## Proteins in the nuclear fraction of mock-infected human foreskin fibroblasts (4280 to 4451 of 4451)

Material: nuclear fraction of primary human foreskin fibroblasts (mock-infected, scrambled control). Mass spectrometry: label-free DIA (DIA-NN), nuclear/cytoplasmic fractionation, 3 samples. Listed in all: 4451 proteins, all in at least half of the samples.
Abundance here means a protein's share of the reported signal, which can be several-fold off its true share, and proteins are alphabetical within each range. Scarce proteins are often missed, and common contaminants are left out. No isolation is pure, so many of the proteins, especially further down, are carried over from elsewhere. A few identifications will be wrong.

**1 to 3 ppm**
ABCG2 (Broad substrate specificity ATP-binding cassette transporter ABCG2): annotated in: cell membrane and apical cell membrane; ABRACL (Costars family protein ABRACL); ALG1 (Chitobiosyldiphosphodolichol beta-mannosyltransferase): annotated in: endoplasmic reticulum; ALG10/ALG10B (Dol-P-Glc:Glc(2)Man(9)GlcNAc(2)-PP-Dol alpha-1,2-glucosyltransferase): annotated in: endoplasmic reticulum; ALG12 (Dol-P-Man:Man(7)GlcNAc(2)-PP-Dol alpha-1,6-mannosyltransferase): annotated in: endoplasmic reticulum; ALG6 (Dolichyl pyrophosphate Man9GlcNAc2 alpha-1,3-glucosyltransferase): annotated in: endoplasmic reticulum; ANGPTL2 (Angiopoietin-related protein 2): annotated in: secreted; ARAF (Serine/threonine-protein kinase A-Raf); ARFGAP1 (ADP-ribosylation factor GTPase-activating protein 1): annotated in: cytoplasm and Golgi; ARHGAP18 (Rho GTPase-activating protein 18): annotated in: cytoplasm; ARHGAP21 (Rho GTPase-activating protein 21): annotated in: Golgi and cell junction; ARL15 (ADP-ribosylation factor-like protein 15); ARL6IP1 (ADP-ribosylation factor-like protein 6-interacting protein 1): annotated in: endomembrane system and endoplasmic reticulum; ARRB1 (Beta-arrestin-1): annotated in: cytoplasm and nucleus; ATG4B (Cysteine protease ATG4B): annotated in: cytoplasm and cytosol; BAD (Bcl2-associated agonist of cell death): annotated in: mitochondrion and cytoplasm; BHLHE40 (Class E basic helix-loop-helix protein 40): annotated in: cytoplasm and nucleus; BICRAL (BRD4-interacting chromatin-remodeling complex-associated protein-like).
C8orf33 (UPF0488 protein C8orf33); CACYBP (Calcyclin-binding protein): annotated in: nucleus and cytoplasm; CAMK2G (Calcium/calmodulin-dependent protein kinase type II subunit gamma): annotated in: sarcoplasmic reticulum membrane; CCDC51 (Mitochondrial potassium channel): annotated in: mitochondrion; CCDC77 (Coiled-coil domain-containing protein 77); CCNL2 (Cyclin-L2): annotated in: nucleus and nucleoplasm; CDK4 (Cyclin-dependent kinase 4): annotated in: cytoplasm and nucleus; CDK5 (Cyclin-dependent kinase 5): annotated in: cytoplasm and nucleus; CDR2 (Cerebellar degeneration-related protein 2); CEP350 (Centrosome-associated protein 350): annotated in: cytoplasm and cytoskeleton; CEP41 (Centrosomal protein of 41 kDa): annotated in: cytoplasm and cytoskeleton; CHD6 (Chromodomain-helicase-DNA-binding protein 6): annotated in: nucleus and nucleoplasm; CIAO3 (Cytosolic iron-sulfur assembly component 3); CLEC3B (Tetranectin): annotated in: secreted; CLNS1A (Methylosome subunit pICln): annotated in: cytoplasm and cytosol; COASY (Bifunctional coenzyme A synthase): annotated in: cytoplasm and mitochondrion; COMMD10 (COMM domain-containing protein 10): annotated in: cytoplasm and nucleus; COMMD3 (COMM domain-containing protein 3): annotated in: cytoplasm and nucleus.
CRBN (Protein cereblon): annotated in: cytoplasm and nucleus; DCTN5 (Dynactin subunit 5): annotated in: cytoplasm and cytoskeleton; DNAJB5 (DnaJ homolog subfamily B member 5); EGR1 (Early growth response protein 1): annotated in: nucleus and cytoplasm; ELMO2 (Engulfment and cell motility protein 2): annotated in: cytoplasm and cytosol; ELN (Elastin): annotated in: secreted and extracellular space; FAM8A1 (Protein FAM8A1): annotated in: membrane; FANCD2 (Fanconi anemia group D2 protein): annotated in: nucleus; FRMD8 (FERM domain-containing protein 8): annotated in: cytoplasm and cytosol; GAS6 (Growth arrest-specific protein 6): annotated in: secreted; GGA3 (ADP-ribosylation factor-binding protein GGA3): annotated in: Golgi and endosome membrane; GSTM2 (Glutathione S-transferase Mu 2): annotated in: cytoplasm; GTF2H1 (General transcription factor IIH subunit 1): annotated in: nucleus; GUSB (Beta-glucuronidase): annotated in: lysosome; HAX1 (HCLS1-associated protein X-1): annotated in: mitochondrion and endoplasmic reticulum; HEBP2 (Heme-binding protein 2): annotated in: cytoplasm and mitochondrion; HEXA (Beta-hexosaminidase subunit alpha): annotated in: lysosome; ICE1 (Little elongation complex subunit 1): annotated in: nucleus and cajal body.
IREB2 (Iron-responsive element-binding protein 2): annotated in: cytoplasm; JUN (Transcription factor Jun): annotated in: nucleus; KLC4 (Kinesin light chain 4): annotated in: cytoplasm and cytoskeleton; LPGAT1 (Acyl-CoA:lysophosphatidylglycerol acyltransferase 1): annotated in: endoplasmic reticulum; LUC7L/LUC7L2 (Putative RNA-binding protein Luc7-like 1); M6PR (Cation-dependent mannose-6-phosphate receptor): annotated in: lysosome; MAP4K3 (Mitogen-activated protein kinase kinase kinase kinase 3); ME2 (NAD-dependent malic enzyme, mitochondrial): annotated in: mitochondrion; MIA3 (Transport and Golgi organization protein 1 homolog): annotated in: endoplasmic reticulum; MICAL2 ([F-actin]-monooxygenase MICAL2): annotated in: nucleus and cytoplasm; MTMR1 (Phosphatidylinositol-3-phosphate phosphatase MTMR1): annotated in: cell membrane and cytoplasm; NBAS (NBAS subunit of NRZ tethering complex): annotated in: cytoplasm and endoplasmic reticulum; NCAPD3 (Condensin-2 complex subunit D3): annotated in: nucleus; NCAPG (Condensin complex subunit 3): annotated in: nucleus and cytoplasm; NHERF1 (Na(+)/H(+) exchange regulatory cofactor NHE-RF1): annotated in: cytoplasm and apical cell membrane; NIPSNAP2 (Protein NipSnap homolog 2): annotated in: mitochondrion; NR2F2 (COUP transcription factor 2): annotated in: nucleus; NSL1 (Kinetochore-associated protein NSL1 homolog): annotated in: nucleus and chromosome.
NT5C (5'(3')-deoxyribonucleotidase, cytosolic type): annotated in: cytoplasm; NTMT1 (N-terminal Xaa-Pro-Lys N-methyltransferase 1): annotated in: nucleus; OBSL1 (Obscurin-like protein 1): annotated in: cytoplasm and cytoskeleton; OGFR (Opioid growth factor receptor): annotated in: cytoplasm and nucleus; OSBPL9 (Oxysterol-binding protein-related protein 9): annotated in: late endosome membrane and Golgi; OSMR (Oncostatin-M-specific receptor subunit beta): annotated in: membrane; PCCB (Propionyl-CoA carboxylase beta chain, mitochondrial): annotated in: mitochondrion; PDLIM4 (PDZ and LIM domain protein 4): annotated in: cytoplasm and cytoskeleton; PDRG1 (p53 and DNA damage-regulated protein 1): annotated in: cytoplasm; PHAX (Phosphorylated adapter RNA export protein): annotated in: nucleus and nucleoplasm; PHPT1 (14 kDa phosphohistidine phosphatase): annotated in: cytoplasm; PITRM1 (Presequence protease, mitochondrial): annotated in: mitochondrion; PLAA (Phospholipase A-2-activating protein): annotated in: nucleus and cytoplasm; PLCD1 (1-phosphatidylinositol 4,5-bisphosphate phosphodiesterase delta-1); PNISR (Arginine/serine-rich protein PNISR): annotated in: nucleus; PPM1F (Protein phosphatase 1F); PRIM2 (DNA primase large subunit); PRKG1 (cGMP-dependent protein kinase 1): annotated in: cytoplasm.
PRXL2C (Peroxiredoxin-like 2C); PUS1 (Pseudouridylate synthase 1 homolog): annotated in: mitochondrion and nucleus; PXK (PX domain-containing protein kinase-like protein): annotated in: cytoplasm and cell membrane; PYGM (Glycogen phosphorylase, muscle form); PYM1 (Partner of Y14 and mago): annotated in: cytoplasm and nucleus; RAD23A (UV excision repair protein RAD23 homolog A): annotated in: nucleus; RAP1GDS1 (Rap1 GTPase-GDP dissociation stimulator 1): annotated in: cytoplasm and cytosol; RELCH (RAB11-binding protein RELCH): annotated in: recycling endosome and Golgi; RLF (Zinc finger protein Rlf): annotated in: nucleus; RMND5B (E3 ubiquitin-protein transferase RMND5B): annotated in: cytoplasm and cytosol; RRM1 (Ribonucleoside-diphosphate reductase large subunit): annotated in: cytoplasm; RTCA (RNA 3'-terminal phosphate cyclase): annotated in: nucleus and nucleoplasm; RUFY1 (RUN and FYVE domain-containing protein 1): annotated in: early endosome membrane; SAE1 (SUMO-activating enzyme subunit 1): annotated in: nucleus; SAMD8 (Sphingomyelin synthase-related protein 1): annotated in: endoplasmic reticulum; SETD1B (Histone-lysine N-methyltransferase SETD1B): annotated in: nucleus and chromosome; SGTA (Small glutamine-rich tetratricopeptide repeat-containing protein alpha): annotated in: cytoplasm and nucleus; SH3GLB1 (Endophilin-B1): annotated in: cytoplasm and Golgi.
SH3KBP1 (SH3 domain-containing kinase-binding protein 1): annotated in: cytoplasm and cytoskeleton; SLC26A6 (Solute carrier family 26 member 6): annotated in: cell membrane and apical cell membrane; SLC39A11 (Zinc transporter ZIP11): annotated in: cell membrane and nucleus; SLC39A14 (Metal cation symporter ZIP14): annotated in: cell membrane and apical cell membrane; SLC39A7 (Zinc transporter SLC39A7): annotated in: endoplasmic reticulum and Golgi; SMG9 (Nonsense-mediated mRNA decay factor SMG9); SNX18 (Sorting nexin-18): annotated in: endomembrane system and endosome membrane; SP140 (Nuclear body protein SP140): annotated in: nucleus and pml body; SP3 (Transcription factor Sp3): annotated in: nucleus and pml body; SPR (Sepiapterin reductase): annotated in: cytoplasm; STK11IP (Serine/threonine-protein kinase 11-interacting protein): annotated in: cytoplasm; STX18 (Syntaxin-18): annotated in: endoplasmic reticulum and Golgi; SUV39H2 (Histone-lysine N-methyltransferase SUV39H2): annotated in: nucleus and chromosome; TAF15 (TATA-binding protein-associated factor 2N): annotated in: nucleus and cytoplasm; TARBP1 (tRNA (guanosine(18)-2'-O)-methyltransferase TARBP1); TCTN3 (Tectonic-3): annotated in: membrane; TMA16 (Translation machinery-associated protein 16): annotated in: nucleus; TMA7 (Translation machinery-associated protein 7).
TMEM59 (Transmembrane protein 59): annotated in: late endosome membrane and lysosome; TMEM87B (Transmembrane protein 87B): annotated in: Golgi; TNRC6A (Trinucleotide repeat-containing gene 6A protein): annotated in: cytoplasm and p-body; TUBB1 (Tubulin beta-1 chain): annotated in: cytoplasm and cytoskeleton; UBE2J1 (Ubiquitin-conjugating enzyme E2 J1): annotated in: endoplasmic reticulum; VPS26C (Vacuolar protein sorting-associated protein 26C): annotated in: endosome; VPS41 (Vacuolar protein sorting-associated protein 41 homolog): annotated in: endosome membrane and late endosome membrane; XXYLT1 (Xyloside xylosyltransferase 1): annotated in: endoplasmic reticulum; YIPF4 (Protein YIPF4): annotated in: Golgi; YIPF6 (Protein YIPF6): annotated in: Golgi; ZC3H15 (Zinc finger CCCH domain-containing protein 15): annotated in: cytoplasm and nucleus; ZDHHC21 (Palmitoyltransferase ZDHHC21): annotated in: Golgi and cell membrane; ZGPAT (Zinc finger CCCH-type with G patch domain-containing protein): annotated in: nucleus; ZNF317 (Zinc finger protein 317): annotated in: nucleus; ZNF362 (Zinc finger protein 362): annotated in: nucleus; ZNF382 (Zinc finger protein 382): annotated in: nucleus; ZNF787 (Zinc finger protein 787): annotated in: nucleus.

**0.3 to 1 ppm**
ATL2 (Atlastin-2): annotated in: endoplasmic reticulum; CCDC134 (Coiled-coil domain-containing protein 134): annotated in: endoplasmic reticulum and secreted; CDK2 (Cyclin-dependent kinase 2): annotated in: cytoplasm and cytoskeleton; CHMP4A (Charged multivesicular body protein 4a): annotated in: cytoplasmic vesicle membrane and late endosome membrane; DNAJC25 (DnaJ homolog subfamily C member 25): annotated in: membrane; DPCD (Protein DPCD); DYM (Dymeclin): annotated in: cytoplasm and Golgi; FRMD4A (FERM domain-containing protein 4A): annotated in: cytoplasm and cytoskeleton; GNG5 (Guanine nucleotide-binding protein G(I)/G(S)/G(O) subunit gamma-5): annotated in: cell membrane; GNPAT (Dihydroxyacetone phosphate acyltransferase): annotated in: peroxisome; GSDME (Gasdermin-E): annotated in: cell membrane and cytoplasm; GTF2F1 (General transcription factor IIF subunit 1): annotated in: nucleus; MRPS18B (Small ribosomal subunit protein mS40): annotated in: mitochondrion.
NAPRT (Nicotinate phosphoribosyltransferase): annotated in: cytoplasm and cytosol; PANK4 (4'-phosphopantetheine phosphatase): annotated in: cytoplasm; PANX1 (Pannexin-1): annotated in: cell membrane and endoplasmic reticulum; PKN1 (Serine/threonine-protein kinase N1): annotated in: cytoplasm and nucleus; RRN3 (RNA polymerase I-specific transcription initiation factor RRN3): annotated in: nucleus and nucleolus; RTL8C (Retrotransposon Gag-like protein 8C); SLC2A10 (Solute carrier family 2, facilitated glucose transporter member 10): annotated in: endomembrane system and cytoplasm; SPATS2 (Spermatogenesis-associated serine-rich protein 2): annotated in: cytoplasm; TIMELESS (Protein timeless homolog): annotated in: nucleus and chromosome; TMEM260 (Protein O-mannosyl-transferase TMEM260): annotated in: endoplasmic reticulum and membrane; UMPS (Uridine 5'-monophosphate synthase); VPS37A (Vacuolar protein sorting-associated protein 37A): annotated in: late endosome membrane and nucleus; ZCCHC3 (Zinc finger CCHC domain-containing protein 3): annotated in: cytoplasm.
ZFYVE21 (Zinc finger FYVE domain-containing protein 21): annotated in: cell junction and focal adhesion; ZNF595 (Zinc finger protein 595): annotated in: nucleus.

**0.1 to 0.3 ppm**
SDC1 (Syndecan-1): annotated in: membrane and secreted.